azoR1, FMN-dependent NADH:quinone oxidoreductase 1, Bacillus subtilis

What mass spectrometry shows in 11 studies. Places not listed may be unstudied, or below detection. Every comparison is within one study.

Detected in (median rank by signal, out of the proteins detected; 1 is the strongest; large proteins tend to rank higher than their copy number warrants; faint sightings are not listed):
- pellicle biofilm | rank 290 of 2500 (1 study)
- cultured cells | rank 310 of 1700 (7 studies, 260 to 570)
- spores and germinating cells | rank 790 of 1500 (1 study)
- spores | rank 930 of 1300 (1 study)

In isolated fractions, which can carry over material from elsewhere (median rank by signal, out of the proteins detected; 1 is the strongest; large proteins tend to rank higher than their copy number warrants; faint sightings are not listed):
- cultured cells, soluble fraction | rank 120 of 1700 (1 study)

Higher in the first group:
- 1 mM diamide for 1 h vs untreated control — cytosolic proteins of Bacillus subtilis 168 trp+ grown in Belitsky minimal medium — 3.8-fold (n=3)
- 30 min at 54 °C vs before heat shock, ymcA deletion — Bacillus subtilis cultures grown in LB medium at 37 °C — 1.6-fold (n=3)
- 60 min at 54 °C vs before heat shock, ymcA deletion — Bacillus subtilis cultures grown in LB medium at 37 °C — 1.7-fold (n=3)

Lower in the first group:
- 32 h vs 8 h of biofilm growth — pellicle biofilm of Bacillus subtilis NCIB 3610 — 2.2-fold (n=3)
- moderate high-pressure superdormant spores vs initial dormant spores — spores of Bacillus subtilis strain PS533 — 1.7-fold (n=4)